# Central carbon metabolites in Escherichia coli crp mutant populations after adaptive evolution on glucose

Five populations of an Escherichia coli K-12 MG1655 crp mutant were adaptively evolved in glucose minimal medium with MOPS and compared with their unevolved crp mutant ancestor. All were grown aerobically in a bioreactor and sampled in exponential phase. Loss of CRP, the cAMP-dependent global regulator, impairs glucose uptake and disturbs cAMP signalling. Metabolites were measured by HILIC LC-MS in negative mode against a 13C-labelled internal standard.

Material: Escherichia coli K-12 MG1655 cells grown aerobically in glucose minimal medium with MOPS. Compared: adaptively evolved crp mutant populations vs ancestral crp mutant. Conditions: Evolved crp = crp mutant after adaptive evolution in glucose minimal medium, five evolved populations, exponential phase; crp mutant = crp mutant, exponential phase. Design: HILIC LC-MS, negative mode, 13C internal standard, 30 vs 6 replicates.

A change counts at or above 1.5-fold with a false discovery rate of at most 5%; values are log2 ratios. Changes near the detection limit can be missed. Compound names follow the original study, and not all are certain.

Of 14 compounds tested, 1 was higher and 3 lower in “Evolved crp” than in “crp mutant”.

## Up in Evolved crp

| compound | log2 fold change | consistent replicates |
| --- | --- | --- |
| Citric acid | +0.8 | 27/30 |

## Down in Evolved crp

| metabolite | log2 fold change | consistent replicates |
| --- | --- | --- |
| cAMP | -2.6 | 30/30 |
| Phosphoenolpyruvic acid | -1.6 | 23/30 |
| Glyceric acid 3-phosphate | -0.6 | 23/30 |

cAMP, phosphoenolpyruvate and 3-phosphoglycerate fall and citrate rises in the evolved populations, each moving back toward wild-type levels. The five evolved populations are pooled as one group, so this reflects their shared tendency rather than any single lineage. Samples are biological cultures measured twice, so the replicate counts overstate the number of independent cultures.